# CHR4, Protein CHROMATIN REMODELING 4, Arabidopsis thaliana

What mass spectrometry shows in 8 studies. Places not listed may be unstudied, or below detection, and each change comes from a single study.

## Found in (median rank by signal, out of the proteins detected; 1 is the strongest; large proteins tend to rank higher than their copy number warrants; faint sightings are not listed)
- whole plant | #2600 of 10000 (1 study)

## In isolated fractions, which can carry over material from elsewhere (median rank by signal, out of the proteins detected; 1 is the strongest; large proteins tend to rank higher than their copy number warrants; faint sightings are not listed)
- leaf, cell wall | #620 of 2300 (1 study)

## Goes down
- 150 mM NaCl for 2 days vs untreated, in Col-0, in seedlings of Arabidopsis thaliana Col-0: 3.1× (n=3)
- 150 mM NaCl for 2 days vs untreated, in bes1-D, in seedlings of Arabidopsis thaliana bes1-D mutant: 3.3× (n=3)
- nitrogen starvation vs control with nitrogen, in atg7 knockout, in Arabidopsis thaliana plants: quantified only in atg7 control (n=4)

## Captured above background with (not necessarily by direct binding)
- TRB1-GFP pull-down vs EDS1-GFP background control, in anti-GFP pull-downs from nuclei-enriched extracts of leaves of transgenic Arabidopsis thaliana plants: 11× (n=3)
- TRB3-GFP pull-down vs EDS1-GFP background control, in anti-GFP pull-downs from nuclei-enriched extracts of leaves of transgenic Arabidopsis thaliana plants: 19× (n=3)
- ACINUSΔRSB-TurboID vs TurboID-YFP control, in streptavidin pull-downs from 10-day-old Arabidopsis thaliana seedlings: 2.9× (n=3)
- RGA-TurboID pull-down vs GFP-TurboID control, in streptavidin pull-downs from Arabidopsis thaliana seedlings expressing RGA-TurboID vs streptavidin pull-downs from Arabidopsis thaliana seedlings expressing GFP-TurboID: 2.6× (n=3)
- CHR4 pull-down vs YFP alone, in GFP-trap pull-downs from nuclei of Arabidopsis thaliana shoot tissue: 430× (n=3)
- AP1 pull-down vs YFP alone, in GFP-trap pull-downs from nuclei of Arabidopsis thaliana shoot tissue: 22× (n=3)